Septin5 (Septin-5) in Rattus norvegicus

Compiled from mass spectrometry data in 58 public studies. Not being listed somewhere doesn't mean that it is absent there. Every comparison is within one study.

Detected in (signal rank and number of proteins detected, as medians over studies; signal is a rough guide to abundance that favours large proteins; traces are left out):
lateral septum; rank 150 of 3800 (1 study)
neocortex; rank 150 of 3300 (1 study)
frontal cortex; rank 240 of 5800 (2 studies, 150 to 320)
nucleus accumbens; rank 240 of 5900 (2 studies, 200 to 290)
medial amygdala; rank 230 of 4500 (1 study)
cerebellum molecular layer; rank 290 of 5100 (1 study)
cerebral cortex; rank 260 of 3900 (1 study)
medial prefrontal cortex; rank 300 of 4500 (1 study)
hippocampus; rank 290 of 4200 (10 studies, middle half 180 to 400)
brain; rank 280 of 2800 (7 studies, 100 to 440)
cerebellar white matter; rank 480 of 4900 (1 study)
cortical neurons; rank 470 of 4700 (1 study)
cultured neuronal cells; rank 590 of 6300 (1 study)
oligodendrocyte precursor cells; rank 470 of 3400 (1 study)
spinal cord; rank 640 of 5500 (4 studies, 440 to 1800)
spinal dorsal horn; rank 450 of 1700 (1 study)
INS-1E cells; rank 1200 of 6300 (2 studies, 1100 to 1300)
trigeminal ganglion; rank 1200 of 4800 (1 study)
bone marrow mesenchymal stromal cells; rank 1500 of 7300 (1 study)
spleen; rank 1000 of 2600 (1 study)
lung; rank 1700 of 6400 (2 studies, 530 to 2900)
RCS cells; rank 1400 of 3400 (1 study)
PC12 cells; rank 1500 of 3600 (3 studies, 840 to 1900)
INS-1 832/13 cells; rank 1400 of 3200 (1 study)
INS-1 cells; rank 2000 of 5000 (1 study)
cochlea; rank 1300 of 2000 (1 study)
kidney; rank 1600 of 2800 (2 studies, 1500 to 1800)
astrocytes; rank 1900 of 3700 (1 study)
cardiac fibroblasts; rank 1900 of 2800 (1 study)
cardiomyocytes; rank 2800 of 5500 (1 study)
neurointermediate lobe of pituitary; rank 4300 of 7000 (1 study)

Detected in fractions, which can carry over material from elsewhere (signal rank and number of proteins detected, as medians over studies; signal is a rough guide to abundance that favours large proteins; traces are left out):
striatum, membranes; rank 100 of 2400 (1 study)
frontal cortex, synaptosomes; rank 230 of 6700 (1 study)
prefrontal cortex, synaptosomes; rank 130 of 1800 (1 study)
forebrain, nucleus; rank 110 of 850 (1 study)
cultured neurons, membranes; rank 210 of 2300 (1 study)
prefrontal cortex, non-synaptic mitochondria; rank 150 of 960 (1 study)
hippocampus, synaptoneurosomes; rank 310 of 3800 (1 study)
INS-1E cells, cytoplasm; rank 600 of 6800 (1 study)
prefrontal cortex, synaptosol; rank 210 of 850 (1 study)
brain, synaptic vesicles; rank 410 of 2300 (2 studies, 300 to 530)

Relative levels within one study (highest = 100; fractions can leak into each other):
brain 100, lung 36, spleen 12, kidney 6, down to testis 1
fractions of INS-1E cells: cytoplasm 100, whole 39, nucleus 8, membranes 7

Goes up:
spontaneously hypertensive vs normotensive Wistar Kyoto rats at 30 weeks — cerebral arteries of spontaneously hypertensive rats vs cerebral arteries of Wistar Kyoto rats — 1.9x (n=4)

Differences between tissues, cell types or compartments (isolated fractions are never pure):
synaptic vesicle fraction vs synaptosome fraction — Rattus norvegicus brain — 4.4x lower (n=3)
brain vs liver — Rattus norvegicus — quantified only in brain (n=3)
cytoplasm vs total lysate — Rattus norvegicus INS-1E cells — 2x higher (n=3)
membrane fraction vs total lysate — Rattus norvegicus INS-1E cells — 6.8x lower (n=3)
nucleus vs total lysate — Rattus norvegicus INS-1E cells — 5.4x lower (n=3)
kidney vs lung — Rattus norvegicus — 5.1x lower (n=8, technical repeats)
liver vs brain — Rattus norvegicus — 33x lower (n=8, technical repeats)

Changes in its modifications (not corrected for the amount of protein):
S327 phosphorylation (Q9JJM9): hyperosmotic stress vs untreated — differentiated rat L6 myotubes — 7x lower (n=3)